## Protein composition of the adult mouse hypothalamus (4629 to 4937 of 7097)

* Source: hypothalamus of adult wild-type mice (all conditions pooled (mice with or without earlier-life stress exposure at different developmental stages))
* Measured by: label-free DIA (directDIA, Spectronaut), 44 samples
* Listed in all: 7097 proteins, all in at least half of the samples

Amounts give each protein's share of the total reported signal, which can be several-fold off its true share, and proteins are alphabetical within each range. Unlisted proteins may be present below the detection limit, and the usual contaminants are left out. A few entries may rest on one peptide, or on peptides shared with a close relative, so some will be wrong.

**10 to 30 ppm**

| gene | accession |
| --- | --- |
| Abca1 | P41233 |
| Acsl4 | Q9QUJ7 |
| Acss3 | Q14DH7 |
| Actl6b | Q99MR0 |
| Adarb1 | Q91ZS8 |
| Agbl4 | Q09LZ8 |
| Aig1 | Q9D8B1 |
| Akap8 | Q9DBR0 |
| Akt3 | Q9WUA6 |
| Ankib1 | Q6ZPS6 |
| Anxa11 | P97384 |
| Apba3 | O88888 |
| Apip | Q9WVQ5 |
| Apoh | Q01339 |
| Arhgap12 | Q8C0D4 |
| Arid1a | A2BH40 |
| Ark2n | Q0VAW6 |
| Ash2l | Q91X20 |
| Bag1 | Q60739 |
| Baz1b | Q9Z277 |
| Bcl2l1 | Q64373 |
| Bex2 | Q9WTZ8 |
| Bltp1 | A2AAE1 |
| Borcs6 | Q9D6W8 |
| Bpgm | P15327 |
| Brinp2 | Q6DFY8 |
| Btbd8 | D3YUB6 |
| Calcoco1 | Q8CGU1 |
| Camk2n1 | Q6QWF9 |
| Cand2 | Q6ZQ73 |
| Capg | P24452 |
| Casp3 | P70677 |
| Cav1 | P49817 |
| Cavin2 | Q63918 |
| Ccar1 | Q8CH18 |
| Ccdc91 | Q9D8L5 |
| Cdc37l1 | Q9CZP7 |
| Cdh10 | P70408 |
| Cdk11b | P24788 |
| Cgref1 | Q8R1U2 |
| Champ1 | Q8K327 |
| Chn2 | Q3V2R3 |
| Cldn11 | Q60771 |
| Cldn5 | O54942 |
| Clec16a | Q80U30 |
| Cmtm5 | Q9D6G9 |
| Cnnm1 | A0A286YDL2 |
| Cnot9 | Q9JKY0 |
| Cog2 | Q921L5 |
| Cog6 | A0A0R4J0L5 |
| Cog7 | Q3UM29 |
| Cog8 | Q9JJA2 |
| Col4a2 | P08122 |
| Commd2 | Q8BXC6 |
| Coq7 | P97478 |
| Coq8a | Q60936 |
| Cpeb2 | Q812E0 |
| Cpt1c | Q8BGD5 |
| Creb1 | Q01147 |
| Cstf3 | Q99LI7 |
| Cth | Q8VCN5 |
| Ctif | E9Q1U6 |
| Dagla | Q6WQJ1 |
| Dbndd2 | Q9CRD4 |
| Dcxr | Q91X52 |
| Dennd11 | Q3UHG7 |
| Dgat1 | Q9Z2A7 |
| Dgkd | E9PUQ8 |
| Dnajc15 | Q78YY6 |
| Dtnb | O70585 |
| Dync2i2 | Q5U4F6 |
| Dynlt3 | P56387 |
| Ece1 | Q4PZA2 |
| Eif4ebp2 | P70445 |
| Eml6 | Q5SQM0 |
| Enpp2 | Q9R1E6 |
| Entpd3 | Q8BFW6 |
| Ephb1 | Q8CBF3 |
| Erap1 | Q9EQH2 |
| Fam117b | Q3U3E2 |
| Fam151b | D3YUE4 |
| Fam20b | Q8VCS3 |
| Faxc | Q3UMF9 |
| Fcgr2 | P08101 |
| Flywch2 | Q9CQE9 |
| Frg1 | P97376 |
| Frmd4a | Q8BIE6 |
| Frmd8 | Q3UFK8 |
| Frmpd3 | A0A140LIW3 |
| Fryl | F8VQ05 |
| Fxyd1 | Q9Z239 |
| Gab1 | Q9QYY0 |
| Galnt2 | Q6PB93 |
| Gatc | Q8CBY0 |
| Gcat | O88986 |
| Gdpd2 | Q9ESM6 |
| Gdpgp1 | Q3TLS3 |
| Gfm2 | Q8R2Q4 |
| Gfod1 | Q3UHD2 |
| Ghrh | P16043 |
| Gjc3 | Q921C1 |
| Glipr2 | Q9CYL5 |
| Glmn | Q8BZM1 |
| Glra2 | Q7TNC8 |
| Glrb | P48168 |
| Gm45194 | A0A140LJG2 |
| Gosr2 | O35166 |
| Gpr17 | Q6NS65 |
| Gtf2f2 | Q8R0A0 |
| Gtf3c4 | Q8BMQ2 |
| Hdac3 | O88895 |
| Hip1 | Q8VD75 |
| Homer2 | Q9QWW1 |
| Ift46 | Q9DB07 |
| Igsf11 | P0C673 |
| Ik | Q9Z1M8 |
| Inpp5j | P59644 |
| Insr | P15208 |
| Ipo13 | Q8K0C1 |
| Irf2bp1 | Q8R3Y8 |
| Itgam | A0A0R4J1B4 |
| Itgb8 | Q0VBD0 |
| Itpkb | B2RXC2 |
| Jak3 | Q62137 |
| Jph3 | Q9ET77 |
| Kcna4 | Q61423 |
| Kcna5 | Q61762 |
| Kcnc3 | Q63959 |
| Kcnt1 | Q6ZPR4 |
| Kdsr | Q6GV12 |
| Kit | P05532 |
| Kndc1 | Q0KK55 |
| Larp4b | Q6A0A2 |
| Las1l | A2BE28 |
| Ldah | Q8BVA5 |
| Leo1 | Q5XJE5 |
| Letmd1 | Q924L1 |
| Lgi2 | Q8K4Z0 |
| Lonrf2 | F6ZE64 |
| Lrba | E9Q3Y4 |
| Lrfn2 | Q80TG9 |
| Lrrfip1 | G5E8E1 |
| Lurap1 | Q9D6I9 |
| Luzp2 | Q8BGY3 |
| Macir | Q8VEB3 |
| Maged1 | Q9QYH6 |
| Magee1 | Q6PCZ4 |
| Magee2 | Q52KG3 |
| Man2a2 | Q8BRK9 |
| Man2b1 | O09159 |
| Maneal | Q6P1J0 |
| Map4k5 | Q8BPM2 |
| Mb21d2 | D3Z742 |
| Micall1 | Q8BGT6 |
| Micu1 | Q8VCX5 |
| Mid1ip1 | Q9CQ20 |
| Mmd2 | Q8R189 |
| Mospd2 | Q9CWP6 |
| Mov10 | P23249 |
| Mrpl38 | Q8K2M0 |
| Mrps25 | Q9D125 |
| Mrps28 | Q9CY16 |
| Mrps7 | Q80X85 |
| Mtmr2 | Q9Z2D1 |
| Naa20 | P61600 |
| Napepld | Q8BH82 |
| Ndn | P25233 |
| Nectin4 | Q8R007 |
| Nek4 | Q9Z1J2 |
| Nek7 | Q9ES74 |
| Nfkb1 | P25799 |
| Nmd3 | Q99L48 |
| Npc1 | O35604 |
| Nrbp1 | D3YUV1 |
| Nsmf | Q99NF2 |
| Ntpcr | Q9CQA9 |
| Nup133 | Q8R0G9 |
| Nup85 | Q8R480 |
| Nup88 | Q8CEC0 |
| Ogfod1 | Q3U0K8 |
| Ogfrl1 | Q8VE52 |
| Olfm2 | Q8BM13 |
| Ophn1 | Q99J31 |
| Otud7b | B2RUR8 |
| Oxa1l | Q8BGA9 |
| P03987 | P03987 |
| Pak4 | Q8BTW9 |
| Pank2 | Q7M753 |
| Papss2 | O88428 |
| Pbx2/Pbx1 | O35984 |
| Pcdha4/Pcdha7 | O88689 |
| Pds5a | Q6A026 |
| Pelo | Q80X73 |
| Pex14 | Q9R0A0 |
| Pggt1b | Q8BUY9 |
| Phkg2 | Q9DB30 |
| Phyhd1 | Q9DB26 |
| Pigu | Q8K358 |
| Pik3ca | P42337 |
| Pik3ip1 | Q7TMJ8 |
| Pir | Q9D711 |
| Pkn1 | P70268 |
| Plxna2 | P70207 |
| Pnkp | Q9JLV6 |
| Pnn | O35691 |
| Poglut3 | G5E897 |
| Polr3d | Q91WD1 |
| Pon1 | P52430 |
| Potefam3d | A0A0J9YUH2 |
| Ppp1r8 | Q8R3G1 |
| Ppp4r3a | Q6P2K6 |
| Ppp6c | Q9CQR6 |
| Prelid3a | Q8VE85 |
| Prkab1 | Q9R078 |
| Prkcd | P28867 |
| Prmt2 | Q9R144 |
| Prorsd1 | Q9D820 |
| Prpf38b | Q80SY5 |
| Psd2 | Q6P1I6 |
| Psenen | Q9CQR7 |
| Psme3ip1 | Q91WE2 |
| Ptprm | P28828 |
| Pusl1 | A2ADA5 |
| Pxk | Q8BX57 |
| Pxn | Q8VI36 |
| Q6PIU9 | Q6PIU9 |
| Q8VE95 | Q8VE95 |
| Q9D7E4 | Q9D7E4 |
| Q9D937 | Q9D937 |
| Ramac | Q9CQY2 |
| Ranbp9 | P69566 |
| Rasal2 | D3YUS5 |
| Rb1cc1 | Q9ESK9 |
| Rbm4 | Q8C7Q4 |
| Rem2 | Q8VEL9 |
| Resp18 | P47939 |
| Rgs20 | Q9QZB1 |
| Rilpl1 | Q9JJC6 |
| Rin1 | Q921Q7 |
| Rnase6 | Q9D244 |
| Rnf114 | Q9ET26 |
| Rnf170 | Q8CBG9 |
| Rpa1 | Q8VEE4 |
| Rpf2 | Q9JJ80 |
| Rraga | Q80X95 |
| Rtn2 | O70622 |
| Scgn | Q91WD9 |
| Scn3b | Q8BHK2 |
| Sco1 | Q5SUC9 |
| Sdsl | Q8R238 |
| Selenok | Q9JLJ1 |
| Septin10 | Q8C650 |
| Serpinf2 | Q61247 |
| Sh3pxd2a | O89032 |
| Shc2 | Q8BMC3 |
| Sike1 | Q9CPR7 |
| Slc13a3 | Q91Y63 |
| Slc25a33 | Q3TZX3 |
| Slc7a2 | P18581 |
| Sltm | Q8CH25 |
| Smarca1 | Q6PGB8 |
| Smarca4 | Q3TKT4 |
| Smg1 | Q8BKX6 |
| Smg9 | Q9DB90 |
| Sntb1 | Q99L88 |
| Sntb2 | Q61235 |
| Snx13 | Q6PHS6 |
| Snx9 | Q91VH2 |
| Stk11 | Q9WTK7 |
| Stom | P54116 |
| Ston2 | Q8BZ60 |
| Sugp1 | Q8CH02 |
| Sumo1 | P63166 |
| Sybu | Q8BHS8 |
| Taok3 | Q8BYC6 |
| Tbc1d7 | Q9D0K0 |
| Tbl1xr1 | Q8BHJ5 |
| Tfcp2 | Q9ERA0 |
| Timmdc1 | Q8BUY5 |
| Tmem145 | Q8C4U2 |
| Tmem260 | Q8BMD6 |
| Tmem41b | Q8K1A5 |
| Tnpo2 | Q99LG2 |
| Tns3 | Q5SSZ5 |
| Tox2 | A2A472 |
| Tox4 | Q8BU11 |
| Tp53bp2 | Q8CG79 |
| Traf6 | P70196 |
| Tram1 | Q91V04 |
| Trhde | Q8K093 |
| Trrap | A0A1D5RLL4 |
| Tspan3 | Q9QY33 |
| Ttbk2 | Q3UVR3 |
| Ube2g1 | P62254 |
| Ube2i | P63280 |
| Ugcg | O88693 |
| Unc119 | Q9Z2R6 |
| Usp13 | Q5BKP2 |
| Usp4 | P35123 |
| Uvrag | Q8K245 |
| Vezt | Q3ZK22 |
| Vma12 | Q5SYH2 |
| Wbp11 | Q923D5 |
| Wdr5 | P61965 |
| Wnk3 | Q80XP9 |
| Wsb2 | O54929 |
| Ythdf3 | Q8BYK6 |
| Zfyve16 | Q80U44 |
| Zfyve19 | Q9DAZ9 |